**Threonic acid-1,4-lactone**

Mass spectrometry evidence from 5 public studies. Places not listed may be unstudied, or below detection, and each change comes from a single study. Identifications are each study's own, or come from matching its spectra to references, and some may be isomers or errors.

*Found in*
- shoot (Arabidopsis thaliana) [2 studies]
- leaf (Lactuca sativa) [1 study]
- leaf (Populus tremula x Populus tremuloides) [1 study]

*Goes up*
- rosette leaves of 3-week-old Arabidopsis thaliana Col-0 (DR5 line) plants; drought for 14 days vs well-watered, hda6 mutant: 1.8× (n=4)

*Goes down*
- third leaf of red leaf lettuce (cv. Banchu Red Fire) seedlings grown hydroponically; red LED (680 nm) vs white fluorescent light, 1 day at 300 µmol/(m2 s): 1.6× (n=5)
- rosette leaves of 3-week-old Arabidopsis thaliana Col-0 (DR5 line) plants; drought for 12 days vs well-watered, hda6 mutant: 9.8× (n=5)
- leaves of in vitro cultured hybrid aspen T89 shoots; 2.0% PEG6000 vs no PEG6000 in AtGolS2 line 5: 1.7× (n=5)